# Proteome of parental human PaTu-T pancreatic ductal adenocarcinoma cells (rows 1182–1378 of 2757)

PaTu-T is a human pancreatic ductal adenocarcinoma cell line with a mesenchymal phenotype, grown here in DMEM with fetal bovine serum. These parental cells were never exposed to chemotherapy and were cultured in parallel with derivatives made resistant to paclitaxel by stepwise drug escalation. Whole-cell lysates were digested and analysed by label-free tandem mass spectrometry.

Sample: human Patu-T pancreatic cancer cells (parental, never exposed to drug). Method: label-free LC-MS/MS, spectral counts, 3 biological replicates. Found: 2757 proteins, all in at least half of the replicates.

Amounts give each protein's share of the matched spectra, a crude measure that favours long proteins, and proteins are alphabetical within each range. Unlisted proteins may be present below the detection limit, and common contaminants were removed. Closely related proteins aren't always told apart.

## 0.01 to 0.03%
* ABI1
* ACOT9
* AGFG1
* ALDH1B1
* ANAPC7
* ANKHD1
* AP1G1
* AP2A1
* AP3D1
* ARHGDIA
* ARHGEF2
* ARMCX3
* ARMT1
* ARPC1A
* ATAD3B
* BAX
* BCAR1
* BCCIP
* CAP2
* CASP3
* CDK5RAP3
* CDKN2AIP
* CFL2
* CIRBP
* CLASP2
* CLINT1
* CNN2
* CPNE1
* CPSF6
* CPT1A
* CRK
* CRTAP
* CRYZ
* CS
* CUL4A
* CYC1
* CYCS
* DDX39A
* DEK
* DENR
* DHFR
* DIDO1
* DIMT1
* DNAJB11
* DPYSL2
* DUSP3
* DYNC1LI2
* EIF4A2
* EIF4H
* ELOC
* EMC1
* EPS15
* EXOSC10
* EXOSC3
* FIP1L1
* FTO
* GALNT2
* GBF1
* GMPPB
* GORASP2
* GPD2
* GSTO1
* H2AZ1/H2AZ2
* HDGFL2
* HDHD5
* HLA-A
* HTATSF1
* IDE
* ILK
* ILVBL
* IMPA1
* ISOC1
* ITPA
* KRI1
* LAS1L
* LPCAT1
* MLEC
* MRPS18B
* MRPS27
* MT-CO2
* MTHFD2
* MYL6
* NAA10
* NADK2
* NAGK
* NANS
* NCBP1
* NEDD1
* NELFE
* NLE1
* NT5DC1
* NUDT21
* NUP88
* PANK4
* PCNP
* PCYOX1
* PDCD5
* PDLIM7
* PDS5B
* PFDN6
* PGM2
* PGRMC2
* PHF6
* PIN1
* PLS1
* POFUT1
* POLDIP2
* POLR2A
* POLR2H
* PPIF
* PPP1R7
* PPP1R8
* PPP2R2A
* PPP4C
* PPP5C
* PPP6C
* PRPF3
* PRPSAP2
* PRRC2A
* PSMB6
* PSMD8
* PSPC1
* PTCD3
* PTGES2
* PTGR1
* PUM1
* RAB21
* RAB6A
* RAC1
* RAD50
* RBM3
* RCN2
* RDH11
* RELA
* RHOG
* RMDN1
* RNF20
* RNF213
* RPL24
* RPL27A
* RPRD1B
* RPS11
* RPS15A
* RPS18
* RPS20
* RPS27
* S100A11
* SAFB2
* SAR1A
* SARS2
* SBDS
* SDF2
* SEC22B
* SEPTIN6
* SF3B4
* SIN3A
* SKIC8
* SLC7A5
* SLTM
* SMARCB1
* SNRPA
* SNRPE
* SNX3
* SNX9
* SORD
* SPATS2
* SPR
* SRP14
* SRSF9
* STX7
* SURF4
* TBCA
* TBK1
* TES
* THOC2
* THOC3
* TKFC
* TNKS1BP1
* TOP2B
* TRA2B
* TUBG1
* TXN
* U2AF1
* UBAP2
* UBE2I
* UBE2S
* UBE2V2
* UPP1
* UQCRFS1
* USP7
* UTP20
* VAMP2
* VBP1
* VPS26A
* XPNPEP1
* YLPM1
* ZC3H4